== Malate dehydrogenase, mitochondrial (Mdh2) in Rattus norvegicus [P04636] ==

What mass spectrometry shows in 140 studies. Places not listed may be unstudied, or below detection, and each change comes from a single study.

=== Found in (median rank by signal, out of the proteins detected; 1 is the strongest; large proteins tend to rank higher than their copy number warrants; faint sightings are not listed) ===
* right atrium [rank 10 of 5700 (1 study)]
* left atrium [rank 11 of 5600 (1 study)]
* medial amygdala [rank 13 of 4500 (1 study)]
* medial prefrontal cortex [rank 14 of 4500 (1 study)]
* atrial cardiomyocytes [rank 14 of 4400 (1 study)]
* glomerulus [rank 17 of 6200 (1 study)]
* left ventricle [rank 16 of 5400 (1 study)]
* right ventricle [rank 14 of 3200 (2 studies, 13 to 15)]
* heart left ventricle [rank 14 of 3000 (6 studies, 2 to 23)]
* heart ventricle [rank 12 of 2100 (1 study)]
* heart [rank 12 of 2100 (14 studies, middle half 9 to 22)]
* brain [rank 17 of 3200 (9 studies, middle half 16 to 32)]
* frontal cortex [rank 23 of 5800 (2 studies, 8 to 38)]
* kidney tubules [rank 24 of 5900 (1 study)]
* cerebral cortex [rank 22 of 3900 (1 study)]
* cochlea [rank 16 of 2000 (1 study)]
* spinal cord [rank 26 of 5500 (4 studies, 12 to 39)]
* Sertoli cells [rank 24 of 4400 (1 study)]
* nucleus accumbens [rank 30 of 5900 (2 studies, 28 to 32)]
* cardiomyocytes [rank 24 of 3500 (4 studies, 3 to 55)]
* INS-1 cells [rank 30 of 5000 (1 study)]
* hippocampus [rank 27 of 4000 (11 studies, middle half 20 to 32)]
* INS-1E cells [rank 34 of 6300 (2 studies, 26 to 42)]
* neocortex [rank 25 of 3300 (1 study)]
* spinal dorsal horn [rank 19 of 1700 (1 study)]
* primary hepatocytes [rank 23 of 2200 (1 study)]
* primitive heart tube [rank 42 of 7100 (1 study)]
* thymus [rank 32 of 3800 (1 study)]
* cortical neurons [rank 30 of 3300 (2 studies, 24 to 37)]
* submandibular gland [rank 38 of 4700 (1 study)]
* bone marrow mesenchymal stromal cells [rank 48 of 7300 (1 study)]
* cultured neuronal cells [rank 46 of 6300 (1 study)]
* lateral septum [rank 36 of 3800 (1 study)]
* trigeminal ganglion [rank 44 of 4800 (1 study)]
* cerebellum molecular layer [rank 46 of 5100 (1 study)]
* RCS cells [rank 42 of 3400 (1 study)]
* liver [rank 42 of 3000 (14 studies, middle half 20 to 77)]
* kidney [rank 49 of 4000 (6 studies, 18 to 79)]
* skeletal muscle [rank 40 of 2600 (2 studies, 23 to 56)]
* visual cortex [rank 35 of 1900 (1 study)]
* cardiac fibroblasts [rank 43 of 2800 (1 study)]
* cerebellar white matter [rank 59 of 4900 (1 study)]
* oligodendrocyte precursor cells [rank 56 of 3400 (1 study)]
* prostate [rank 62 of 3900 (1 study)]
* muscle [rank 38 of 1400 (1 study)]
* spermatocytes [rank 68 of 4300 (1 study)]
* heart primordium [rank 89 of 7200 (1 study)]
* astrocytes [rank 52 of 2200 (2 studies, 44 to 60)]
* INS-1 832/13 cells [rank 68 of 3200 (1 study)]
* NR8383 macrophages [rank 45 of 1300 (1 study)]
* NR8383 cells [rank 76 of 3700 (2 studies, 46 to 100)]
* ependymal cells [rank 43 of 1100 (1 study)]
* neurointermediate lobe of pituitary [rank 110 of 7400 (2 studies, 100 to 120)]
* plantaris muscle [rank 45 of 1100 (1 study)]
* gastrocnemius muscle [rank 28 of 400 (1 study)]
* liver microtissues [rank 44 of 880 (1 study)]
* tibialis anterior muscle [rank 38 of 640 (1 study)]
* C6 cells [rank 52 of 1100 (2 studies, 43 to 62)]
* cardiomyocyte-neuron co-culture [rank 81 of 2500 (1 study)]
* spermatids [rank 110 of 4200 (1 study)]
* colon [rank 74 of 1800 (1 study)]
* R28 cells [rank 130 of 4200 (1 study)]
* retina [rank 51 of 520 (2 studies, 38 to 64)]
* ovary [rank 110 of 2400 (1 study)]
* spleen [rank 120 of 2600 (1 study)]
* lung [rank 170 of 5100 (3 studies, 57 to 180)]
* testis [rank 140 of 3000 (4 studies, 120 to 210)]
* PC12 cells [rank 190 of 3600 (3 studies, 35 to 740)]
* skin [rank 91 of 780 (1 study)]
* cerebrospinal fluid [rank 180 of 990 (1 study)]
* saliva [rank 140 of 360 (1 study)]
* bronchoalveolar lavage fluid [rank 160 of 470 (1 study)]
* intestinal fluid [rank 160 of 480 (1 study)]
* periodontal ligament [rank 120 of 190 (1 study)]
* biotube graft [rank 420 of 1600 (1 study)]
* blood [rank 530 of 1400 (1 study)]
* urine [rank 1200 of 1900 (1 study)]

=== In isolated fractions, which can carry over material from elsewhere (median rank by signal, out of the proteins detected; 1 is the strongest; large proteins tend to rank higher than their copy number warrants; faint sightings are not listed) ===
* hippocampus, synaptosomes [rank 3 of 2100 (1 study)]
* outer renal cortex, depleted of abundant proteins [rank 6 of 1500 (1 study)]
* striatum, membranes [rank 8 of 2400 (1 study)]
* INS-1E cells, membranes [rank 17 of 9300 (1 study)]
* juxtamedullary renal cortex, depleted of abundant proteins [rank 7 of 1500 (1 study)]
* frontal cortex, synaptosomes [rank 19 of 6700 (1 study)]
* right ventricle, mitochondria [rank 13 of 2500 (1 study)]
* prefrontal cortex, non-synaptic mitochondria [rank 18 of 960 (1 study)]
* heart, mitochondria [rank 23 of 790 (1 study)]
* prefrontal cortex, synaptosol [rank 26 of 850 (1 study)]
* hippocampus, synaptoneurosomes [rank 59 of 3800 (1 study)]
* prefrontal cortex, synaptosomes [rank 42 of 1800 (1 study)]
* neonatal ventricular myocytes, culture medium [rank 25 of 620 (1 study)]
* cultured neurons, membranes [rank 58 of 2300 (1 study)]
* kidney, mitochondria [rank 38 of 810 (1 study)]
* prefrontal cortex, cytosol [rank 54 of 1200 (2 studies)]
* cardiomyocytes, membranes and myofilaments [rank 70 of 1500 (1 study)]
* primary hepatocytes, culture medium [rank 59 of 720 (1 study)]
* forebrain, postsynaptic density lattice [rank 43 of 360 (1 study)]
* PC12 cells, culture medium [rank 120 of 1600 (2 studies, 69 to 170)]
* forebrain, nucleus [rank 95 of 850 (1 study)]
* cultured neuronal cells, culture medium [rank 190 of 2900 (1 study)]
* NR8383 macrophages, culture medium [rank 87 of 540 (1 study)]
* INS-1E cells, nucleus [rank 440 of 9300 (1 study)]
* C6 cells, culture medium [rank 130 of 630 (1 study)]
* NR8383 cells, culture medium [rank 120 of 450 (1 study)]
* L6 myoblasts, membranes [rank 540 of 6200 (1 study)]
* liver, microsomes [rank 510 of 5400 (1 study)]
* cortical neurons, cell surface [rank 200 of 830 (1 study)]
* NCI-H358 cells in decellularized lung scaffold, extracellular matrix extract (Homo sapiens with Rattus norvegicus) [rank 450 of 3000 (1 study)]
* INS-1E cells, cytoplasm [rank 1300 of 6800 (1 study)]

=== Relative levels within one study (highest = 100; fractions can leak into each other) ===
* heart 100, skeletal muscle 57, brain 25, liver 22, down to lung 4
* skeletal muscle 100, kidney 67, testis 14, lung 13
* brain 100, kidney 87, liver 71, testis 22
* fractions of INS-1E cells: membranes 100, whole 82, nucleus 17, cytoplasm 3

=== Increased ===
* membrane-enriched fraction of rat L6 myoblast cell line differentiated into myotubes | 7-day myotubes vs undifferentiated myoblasts | 1.7x (n=3)
* rat PC12 cells (total cell lysate) | ATG5 knockout vs wild type | 2.9x (n=3)

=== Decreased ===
* neonatal rat ventricular myocytes in culture | Tbx18 transduction vs GFP transduction | 1.4x (n=5)
* secreted proteins in the culture medium of rat PC12 cells | VAMP7 knockout vs wild type | 3.4x (n=3)

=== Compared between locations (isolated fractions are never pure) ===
* Rattus norvegicus brain | synaptic vesicle fraction vs synaptosome fraction | 120x lower (n=3)
* Rattus norvegicus | C6 glioma cells vs astrocytes | 1.5x higher (n=11)
* Rattus norvegicus | cardiac fibroblasts vs cardiomyocytes | 3.3x lower (n=3)
* Rattus norvegicus INS-1E cells | cytoplasm vs total lysate | 32x lower (n=3)
* Rattus norvegicus INS-1E cells | nucleus vs total lysate | 4.7x lower (n=3)
* Rattus norvegicus | kidney vs lung | 5.4x higher (n=8, technical repeats)
* Rattus norvegicus | lung vs kidney | 5.6x lower (n=4)
* Rattus norvegicus | skeletal muscle vs liver, both fresh frozen | 4.9x higher (n=4)
* Rattus norvegicus | leg muscle vs kidney | 1.6x higher (n=4)
* Rattus norvegicus | testis vs liver, both fresh frozen | 3.4x lower (n=4)
* Rattus norvegicus | testis vs kidney | 4.6x lower (n=4)
* Rattus norvegicus | testis vs liver | 2.9x lower (n=3)